eIF2Bbeta (EG:100G10.3 protein), Drosophila melanogaster

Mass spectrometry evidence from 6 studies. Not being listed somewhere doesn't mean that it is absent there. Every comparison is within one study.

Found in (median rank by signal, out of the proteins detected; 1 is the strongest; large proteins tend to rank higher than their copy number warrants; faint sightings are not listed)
- prepupa: #2200 of 6900 (1 study)
- testis: #2500 of 5700 (1 study)
- larva: #2900 of 5100 (2 studies, 2600 to 3200)

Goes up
- P. entomophila infection (6 h) vs uninfected — dissected guts of adult male Drosophila melanogaster — 1.6x (n=5)
- salm knockdown vs wild type — indirect flight muscles of adult Drosophila melanogaster — 1.9x (n=2)

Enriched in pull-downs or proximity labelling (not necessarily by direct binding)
- hangover-GFP anti-GFP IP vs untagged control anti-GFP IP — nuclear extracts of Drosophila S2 cells — quantified only in hangover-GFP IP (n=3)